**Cyp2u1 (Cytochrome P450 2U1), Mus musculus**

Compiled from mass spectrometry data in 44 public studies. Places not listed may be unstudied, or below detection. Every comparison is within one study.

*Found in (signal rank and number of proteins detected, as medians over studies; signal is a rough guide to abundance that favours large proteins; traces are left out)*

* C2C12 cells [#540 of 7200 (1 study)]
* thoracic aorta [#2800 of 7900 (1 study)]
* brown adipose tissue [#2400 of 5300 (2 studies, 2300 to 2500)]
* sciatic nerve [#3000 of 6800 (2 studies, 2300 to 3700)]
* liver [#3000 of 5700 (29 studies, middle half 2300 to 3500)]
* hepatocytes [#4000 of 7700 (2 studies, 2600 to 5300)]
* brain endothelial cells [#4300 of 7200 (1 study)]
* kidney [#5500 of 9200 (2 studies, 5200 to 5800)]
* brain [#6600 of 11000 (1 study)]
* glomeruli [#6700 of 9700 (1 study)]

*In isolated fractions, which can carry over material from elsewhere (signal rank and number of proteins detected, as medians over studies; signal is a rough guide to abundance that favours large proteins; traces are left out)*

* C2C12 cells, nucleus [#68 of 5800 (1 study)]
* lung, nuclear extract [#920 of 7400 (1 study)]

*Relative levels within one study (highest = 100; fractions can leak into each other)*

* liver 100, kidney 35, brain 26

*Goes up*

* high-fat diet vs normal chow diet [interscapular brown adipose tissue of mice]: 1.3-fold (n=4)
* Rbm20 R636Q knock-in vs wild type [NP-40 soluble fraction of left ventricles of 14-17 week old mice]: 1.4-fold (n=6)
* liver-specific Uox knockout vs control [kidney of mice with hepatocyte-specific Uox deletion and control mice]: 2.6-fold (n=6)
* NPLC0393 vs no NPLC0393, both with CCl4 [liver of male C57BL/6 mice]: 1.7-fold (n=3)
* hepatocyte Tsc1 knockout vs wild type [livers of adult female mice after 24 h fasting]: 1.7-fold (n=4)
* HCC recurrence vs no recurrence [distant normal liver tissue of mice with hepatocellular carcinoma]: 1.7-fold (n=7)
* early diplotene vs late pachytene spermatocytes [sorted male germ cells from mouse testis]: 3-fold (n=3)
* cold (5 °C) vs thermoneutral (30 °C), 3 weeks [subcutaneous white adipose tissue of male C57BL/6J mice]: 3.4-fold (n=5)

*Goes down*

* CCl4 vs olive oil control [liver of male C57BL/6 mice]: 2.9-fold (n=3)
* advanced NASH (fibrotic) vs normal [liver of mice]: 3.8-fold (n=8)
* liver-specific Lonp1 knockout vs wild type [liver of mice]: 3.4-fold (n=3)
* round spermatids vs late diplotene spermatocytes [sorted male germ cells from mouse testis]: 1.8-fold (n=3)

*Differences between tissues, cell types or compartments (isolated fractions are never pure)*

* liver vs brain [Mus musculus]: 3.8-fold higher (n=2)
* lung vs liver, ZT7 [Mus musculus nuclear extract]: 4.3-fold higher (n=3)
* lung vs liver, ZT10 [Mus musculus nuclear extract]: 16-fold higher (n=3)